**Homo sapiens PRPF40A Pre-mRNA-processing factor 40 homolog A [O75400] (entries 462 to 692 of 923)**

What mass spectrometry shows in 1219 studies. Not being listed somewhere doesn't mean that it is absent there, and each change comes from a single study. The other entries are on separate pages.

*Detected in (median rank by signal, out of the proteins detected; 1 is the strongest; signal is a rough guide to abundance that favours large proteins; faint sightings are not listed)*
pancreatic neuroendocrine neoplasm  rank 1800 of 7000 (1 study)
nasal epithelium ALI culture  rank 1400 of 4300 (1 study)
EBC-1 cells  rank 1500 of 5000 (2 studies, 1000 to 2000)
blood neutrophils  rank 1300 of 3800 (9 studies, middle half 1200 to 2100)
pancreatic duct-like organoids  rank 1500 of 5200 (2 studies, 990 to 2100)
SUIT-2.028 cells  rank 890 of 1700 (1 study)
786-O cells  rank 1000 of 2200 (1 study)
mature monocyte-derived dendritic cells (Homo sapiens with human herpesvirus 2)  rank 1300 of 3800 (1 study)
ES-2 cells  rank 1500 of 4800 (1 study)
MCF7-TR cells  rank 770 of 1300 (1 study)
ovarian carcinoma  rank 1400 of 4400 (1 study)
SiHa cells (Homo sapiens with Human papillomavirus type 16)  rank 1400 of 3900 (1 study)
heart left ventricle  rank 1800 of 6800 (2 studies, 1600 to 1900)
prostate  rank 1500 of 4700 (2 studies, 1400 to 1600)
H4 neuroglioma cells  rank 1300 of 3500 (1 study)
iPSC-derived podocytes  rank 1300 of 3400 (1 study)
bone marrow stromal stem cells  rank 1300 of 3700 (1 study)
CD34+ bone marrow cells  rank 1400 of 4100 (1 study)
monocyte-derived macrophages  rank 1700 of 5700 (6 studies, 1100 to 2900)
astrocytes  rank 1400 of 4000 (3 studies, 540 to 1900)
kidney tubulointerstitium  rank 1800 of 6800 (1 study)
AC16 cells  rank 1800 of 6500 (2 studies, 1500 to 2100)
92-1 cells  rank 1200 of 2900 (1 study)
PC-3 and PC-3M cells  rank 1100 of 2600 (1 study)
coronary artery smooth muscle cells  rank 1400 of 3700 (2 studies, 1100 to 1600)
colon organoids  rank 1300 of 3300 (3 studies, 1100 to 1500)
N/TERT keratinocytes  rank 1500 of 4700 (1 study)
dermal fibroblasts  rank 1700 of 5700 (8 studies, middle half 1500 to 2500)
WPMY-1 cells  rank 1200 of 3100 (1 study)
pancreatic stellate cells  rank 1500 of 4200 (1 study)
low-density neutrophils  rank 1300 of 3200 (1 study)
dentate gyrus  rank 1600 of 4900 (1 study)
aortic smooth muscle cells  rank 1600 of 5300 (1 study)
HT-1080 cells  rank 1500 of 4600 (4 studies, 700 to 2700)
urothelial cells  rank 2000 of 7500 (1 study)
lymphoblastoid cells  rank 1400 of 3600 (2 studies, 1200 to 1600)
coronary artery endothelial cells  rank 1600 of 4700 (3 studies, 610 to 1800)
ovarian tumor  rank 2000 of 7300 (3 studies, 1400 to 2100)
SW48 cells  rank 1300 of 3400 (1 study)
monocyte-derived mature dendritic cells (Homo sapiens with Human alphaherpesvirus 2)  rank 1400 of 3900 (1 study)
B cells  rank 1200 of 2900 (3 studies, 510 to 1400)
HCCLM3 cells  rank 1800 of 5800 (1 study)
SCaBER cells  rank 1700 of 5400 (1 study)
organotypic epidermis  rank 1900 of 6700 (1 study)
H4 cells  rank 1700 of 5100 (1 study)
SK-OV-3 cells  rank 1500 of 4400 (4 studies, 970 to 1800)
HFF-1 cells  rank 1600 of 4700 (4 studies, 1300 to 2500)
olfactory neuroepithelial cells  rank 1300 of 2900 (1 study)
urothelial cells (Homo sapiens with BK polyomavirus)  rank 2000 of 7500 (1 study)
iPSC-derived cortical neurons  rank 1700 of 5500 (2 studies, 1000 to 2400)
MRC-5 cells  rank 1400 of 3500 (1 study)
mesenchymal stem cells  rank 1600 of 4800 (4 studies, 1500 to 2000)
HBEC3-KT cells  rank 1600 of 4600 (1 study)
NCI-H1650 cells  rank 1400 of 3300 (1 study)
HPNE cells  rank 1700 of 4900 (1 study)
epidermis of skin equivalent  rank 1400 of 3700 (1 study)
AML blasts  rank 1800 of 5800 (2 studies, 1000 to 2600)
MNT-1 cells  rank 1800 of 5800 (2 studies, 1600 to 2000)
Purkinje cells  rank 1400 of 3400 (1 study)
adipose-derived stem cells  rank 1300 of 3100 (1 study)
MDA-MB-436 cells  rank 980 of 1600 (1 study)
melanoma  rank 2100 of 7300 (3 studies, 2100 to 2200)
hepatic stellate cells  rank 1900 of 6400 (1 study)
KURAMOCHI cells  rank 1700 of 5100 (1 study)
SupT1 cells  rank 1200 of 2300 (1 study)
H1688 cells  rank 1100 of 2200 (1 study)
BE(2)-C cells  rank 1800 of 5400 (2 studies, 1700 to 1900)
H1944 cells  rank 1300 of 2700 (1 study)
osteoblasts  rank 2100 of 7100 (1 study)
breast tumor  rank 1700 of 4600 (5 studies, 620 to 2000)
LN-229 cells  rank 1300 of 2900 (1 study)
honeycomb cyst airway  rank 1500 of 3500 (1 study)
skin-derived mast cells  rank 1600 of 4100 (1 study)
monocyte-derived mature dendritic cells (Homo sapiens with Human alphaherpesvirus 1)  rank 1500 of 3900 (1 study)
SK-N-BE(2)-C cells  rank 1700 of 4700 (1 study)
iPSC-derived dopaminergic neurons  rank 2300 of 8800 (1 study)
Huh7 xenograft tumor (Homo sapiens with Mus musculus)  rank 1600 of 4400 (1 study)
PSN1 cells  rank 2300 of 8900 (1 study)
teratoma  rank 1400 of 3400 (1 study)
brain microvascular endothelial cells  rank 1700 of 4900 (5 studies, 1200 to 1900)
KGN cells  rank 1600 of 4100 (3 studies, 1100 to 1600)
H226 cells  rank 1400 of 3100 (1 study)
WI-38 cells  rank 1300 of 2500 (1 study)
limbal epithelial stem cells  rank 1600 of 4100 (1 study)
induced hepatocytes  rank 1900 of 5900 (1 study)
2102Ep cells  rank 1400 of 3200 (1 study)
mature monocyte-derived dendritic cells  rank 1600 of 3800 (1 study)
NIH:OVCAR-3 cells  rank 1800 of 4900 (1 study)
HMEC-1 cells  rank 1500 of 3300 (1 study)
patient-derived tumoroids  rank 2100 of 6600 (1 study)
THP-1 cells (Homo sapiens with Mycobacterium marinum)  rank 1400 of 3100 (1 study)
lung  rank 1800 of 5300 (4 studies, 1400 to 2400)
colorectal adenoma  rank 1800 of 5200 (2 studies, 1800 to 1900)
cardiac organoids  rank 1800 of 5200 (2 studies, 1500 to 2200)
epidermis  rank 1300 of 2600 (1 study)
CaOV3 cells  rank 1800 of 5000 (1 study)
HGEK-16 gingival keratinocytes (Homo sapiens with Aggregatibacter actinomycetemcomitans)  rank 1500 of 3300 (1 study)
SQ20B cells  rank 1500 of 3200 (1 study)
oral squamous cell carcinoma  rank 1700 of 4600 (1 study)
SW1463 cells  rank 2400 of 8600 (1 study)
renal proximal tubular epithelial cells (Homo sapiens with BK polyomavirus)  rank 2200 of 7500 (1 study)
WM-266-4 cells  rank 1300 of 2500 (1 study)
pancreatic islets  rank 1800 of 4700 (3 studies, 1700 to 1800)
renal proximal tubular epithelial cells  rank 2300 of 7500 (1 study)
cortical neurons  rank 1200 of 2200 (1 study)
trophectoderm stem cells  rank 1400 of 3000 (1 study)
HCC1937 cells  rank 1700 of 4100 (1 study)
NUGC cells  rank 1200 of 2200 (1 study)
colon goblet cells  rank 2200 of 6800 (1 study)
MKN cells  rank 1200 of 2200 (1 study)
hTERT-BJ-5ta fibroblasts  rank 1300 of 2300 (1 study)
kidney tubules  rank 1900 of 5000 (1 study)
blastocyst  rank 2000 of 5800 (1 study)
induced regulatory T cells  rank 1600 of 3500 (1 study)
SUIT-2 cells  rank 1300 of 2300 (2 studies, 1100 to 1400)
intrahepatic cholangiocarcinoma cell lines  rank 1400 of 2700 (1 study)
BT40 cells  rank 1800 of 4600 (1 study)
articular chondrocytes  rank 2300 of 7200 (1 study)
HGEK-16 gingival keratinocytes (Homo sapiens with Aggregatibacter aphrophilus)  rank 1500 of 3300 (1 study)
colorectal tumor  rank 1900 of 5100 (4 studies, 1000 to 2100)
breast  rank 2200 of 6600 (2 studies, 700 to 3700)
epidermal keratinocytes  rank 1600 of 3400 (2 studies, 1100 to 2100)
prefrontal cortex  rank 2500 of 8500 (1 study)
skeletal muscle fibers  rank 1300 of 2400 (1 study)
podocytes  rank 1400 of 2700 (2 studies, 1300 to 1500)
gingival fibroblasts (Homo sapiens with Human alphaherpesvirus 1)  rank 2000 of 5200 (1 study)
HGEK-16 gingival keratinocytes (Homo sapiens with Aggregatibacter aphrophilus with Aggregatibacter actinomycetemcomitans)  rank 1600 of 3300 (1 study)
monocytes  rank 1500 of 3000 (3 studies, 920 to 1600)
kidney  rank 1700 of 3900 (3 studies, 1500 to 2500)
LN-18 cells  rank 1300 of 2300 (1 study)
C1R cells  rank 1300 of 2200 (1 study)
HGEK-16 gingival keratinocytes  rank 1500 of 3100 (1 study)
neutrophils  rank 1500 of 3100 (4 studies, 800 to 2700)
adrenal gland  rank 2300 of 6900 (2 studies, 1400 to 3300)
myoblasts  rank 1400 of 2700 (2 studies, 1100 to 1800)
stratum corneum  rank 1700 of 3500 (1 study)
HPAC cells  rank 1400 of 2400 (3 studies, 1200 to 1700)
CD8+ T cells  rank 1400 of 2600 (3 studies, 950 to 1900)
Huh-7 Lunet cells  rank 1500 of 2700 (1 study)
CHLA-266 cells  rank 1500 of 2700 (1 study)
activated CD4+ T cells  rank 1700 of 3400 (1 study)
skin organoid epidermis  rank 2400 of 7100 (1 study)
CFPAC-1 cells  rank 1300 of 2200 (2 studies, 1300 to 1400)
QBI-293 cells  rank 2400 of 7000 (1 study)
mature monocyte-derived dendritic cells (Homo sapiens with human herpesvirus 1)  rank 1800 of 3800 (1 study)
QH cells  rank 1700 of 3500 (1 study)
Huh7 cells (Homo sapiens with Poliovirus)  rank 1200 of 1800 (1 study)
neuroepithelial stem cells  rank 1700 of 3200 (1 study)
monocyte-derived mature dendritic cells  rank 1800 of 3900 (1 study)
jejunal enteroids  rank 2400 of 6700 (1 study)
circulating osteoprogenitor cells  rank 1600 of 2900 (1 study)
granulosa cells  rank 1900 of 4000 (4 studies, 1200 to 2000)
A549-ACE2 cells (Homo sapiens with Severe acute respiratory syndrome-related coronavirus)  rank 2300 of 5700 (1 study)
hepatocytes  rank 2100 of 5100 (3 studies, 1500 to 2600)
tumor interstitial fluid  rank 1400 of 2200 (1 study)
MDA-MB-415 cells  rank 1900 of 4000 (1 study)
bone marrow mesenchymal progenitor cells  rank 1800 of 3500 (1 study)
keratinocytes  rank 1900 of 4100 (6 studies, 1200 to 2400)
HPDE cells  rank 1500 of 2500 (1 study)
skin  rank 1900 of 4100 (6 studies, 920 to 2200)
ileum  rank 1800 of 3500 (1 study)
skin fibroblasts  rank 2000 of 4400 (5 studies, 1100 to 4200)
Hs 766T cells  rank 1400 of 2100 (1 study)
uterine fluid  rank 1500 of 2400 (1 study)
HEK293A cells  rank 2000 of 4400 (1 study)
RERF-LC-KJ cells  rank 1800 of 3300 (1 study)
jejunal enterocytes  rank 2400 of 6200 (1 study)
IMR-32 cells  rank 1700 of 3200 (1 study)
myoblasts (Homo sapiens with Zika virus)  rank 1800 of 3300 (1 study)
OVSAHO cells  rank 2200 of 5000 (1 study)
synovial fibroblasts  rank 2000 of 4100 (2 studies, 1300 to 2700)
alveolar type 2 epithelial cells  rank 1600 of 2600 (1 study)
lung tumor  rank 2200 of 4700 (5 studies, 1400 to 3700)
myotubes  rank 1600 of 2500 (3 studies, 1100 to 2100)
meibomian gland carcinoma cells  rank 2000 of 3800 (1 study)
ascending colon  rank 1500 of 2300 (1 study)
bronchial epithelial cells (Homo sapiens with Severe acute respiratory syndrome coronavirus 2)  rank 2400 of 5400 (1 study)
myocardium  rank 2500 of 6000 (1 study)
cerebellum  rank 2000 of 3900 (1 study)
PL45 cells  rank 1600 of 2500 (1 study)
HepaRG cells  rank 1500 of 2200 (1 study)
colon mucosa  rank 2100 of 4100 (2 studies, 1900 to 2300)
placenta barrier model  rank 2700 of 7000 (1 study)
stem cell-derived cardiomyocyte aggregates  rank 2100 of 4000 (1 study)
pancreatic tumor epithelium  rank 1800 of 3200 (1 study)
thyroid gland  rank 2100 of 4100 (2 studies, 2000 to 2200)
brain  rank 2500 of 5700 (2 studies, 2400 to 2600)
placental villi (Homo sapiens with Zika virus)  rank 1900 of 3200 (1 study)
differentiated neurons  rank 1900 of 3200 (1 study)
olfactory mucosa  rank 1900 of 3300 (1 study)
internal thoracic artery endothelial cells  rank 1800 of 3000 (1 study)
gingival crevicular fluid (Homo sapiens with microbial community)  rank 1700 of 2500 (1 study)
Capan-2 cells  rank 1700 of 2400 (3 studies, 1300 to 1900)
endometrium  rank 2100 of 4000 (1 study)
urinary bladder  rank 2300 of 4600 (1 study)
soleus muscle  rank 2600 of 5800 (1 study)
bronchial epithelial cells  rank 2500 of 5500 (1 study)
microglia  rank 2900 of 7200 (1 study)
heart  rank 2100 of 3600 (2 studies, 1300 to 2900)
RCC4 cells  rank 2800 of 6300 (1 study)
bone marrow mesenchymal stromal cells  rank 2400 of 4800 (2 studies, 2100 to 2800)
epithelial cells  rank 1900 of 2900 (1 study)
lung microvascular endothelial cells  rank 2400 of 4600 (1 study)
liver  rank 2500 of 5000 (12 studies, middle half 1900 to 3000)
dental pulp stem cells  rank 2300 of 4400 (1 study)
white matter  rank 3000 of 6900 (1 study)
differentiated neural progenitor cells  rank 2800 of 5900 (1 study)
sonicate fluid  rank 1900 of 2700 (1 study)
colon  rank 2400 of 4400 (5 studies, 1700 to 3200)
A1847 cells  rank 2400 of 4400 (1 study)
bronchial epithelial cells (Homo sapiens with Severe acute respiratory syndrome-related coronavirus)  rank 2700 of 5400 (1 study)
primary hepatocytes  rank 2700 of 5400 (2 studies, 2600 to 2800)
pancreatic ductal adenocarcinoma xenograft (Homo sapiens with Mus musculus)  rank 1900 of 2800 (1 study)
hepatocyte spheroids  rank 2100 of 3100 (1 study)
HFF-1 cells (Homo sapiens with Monkeypox virus)  rank 2100 of 3000 (1 study)
Tig120 fibroblasts  rank 2300 of 3500 (1 study)
macrophages  rank 2500 of 3900 (1 study)
IMR-90 cells  rank 3500 of 7500 (1 study)
nasal mucosa  rank 2600 of 4000 (1 study)
skeletal muscle  rank 2900 of 4900 (2 studies, 2700 to 3100)
jejunal mucosa  rank 3300 of 6400 (1 study)
iPSC-derived midbrain dopaminergic neurons  rank 3400 of 6800 (2 studies, 2700 to 4200)
right atrium  rank 3000 of 5200 (1 study)
intracellular in epithelial cells (Pseudomonas aeruginosa with Homo sapiens)  rank 2800 of 4200 (1 study)
cardiac fibroblasts  rank 2700 of 3900 (1 study)
thoracic aorta  rank 3500 of 6800 (1 study)
bile duct  rank 3000 of 4600 (1 study)
LX-2 cells  rank 3700 of 7300 (2 studies, 2400 to 5100)
mammary xenograft tumor (Homo sapiens with Mus musculus)  rank 4000 of 8100 (1 study)
anterior lens capsule  rank 3300 of 5500 (1 study)
high-grade glioma  rank 3100 of 4600 (1 study)